== Rhodotorula toruloides RHTO_00469 (60S ribosomal protein l34) ==

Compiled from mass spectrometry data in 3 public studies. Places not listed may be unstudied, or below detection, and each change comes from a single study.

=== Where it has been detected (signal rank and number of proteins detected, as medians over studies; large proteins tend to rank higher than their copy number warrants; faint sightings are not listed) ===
* cultured cells — no. 83 of 2800 (3 studies, 17 to 330)

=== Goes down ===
* xylose vs glucose as sole carbon source, in Rhodotorula toruloides CBS 14 cells grown in batch bioreactor cultures under nitrogen limitation: 1.5× (n=3)
* adapted strain with 20 mmol/L H2O2 (171 h) vs parental strain without H2O2 (168 h), both in late stationary phase, in Rhodotorula toruloides cells grown on xylose in batch bioreactors: 1.8× (n=3)